## ATP synthase F(0) complex subunit C1, mitochondrial (Atp5mc1) in Mus musculus [Q9CR84]

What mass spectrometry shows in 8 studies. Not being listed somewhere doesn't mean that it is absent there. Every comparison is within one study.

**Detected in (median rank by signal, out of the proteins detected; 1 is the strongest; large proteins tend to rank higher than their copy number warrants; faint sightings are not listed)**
  embryonic heart ventricle; no. 120 of 500 (1 study)
  hepatocytes; no. 2000 of 7700 (2 studies, 1400 to 2600)
  B16-F10 cells; no. 2700 of 7400 (1 study)
  lens fiber cells; no. 1600 of 2400 (1 study)

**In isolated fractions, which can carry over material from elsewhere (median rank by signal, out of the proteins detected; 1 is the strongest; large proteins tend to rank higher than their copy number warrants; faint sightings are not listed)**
  heart, decellularized extracellular matrix; no. 350 of 2600 (1 study)

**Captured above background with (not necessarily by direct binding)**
  HA ribosome pull-down vs control without HA, after transverse aortic constriction, in TRAP eluates from hearts of RiboTag mice: quantified only in TAC HA (n=4)

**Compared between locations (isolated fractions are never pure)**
  liver vs brain, in Mus musculus: 1.4× lower (n=2)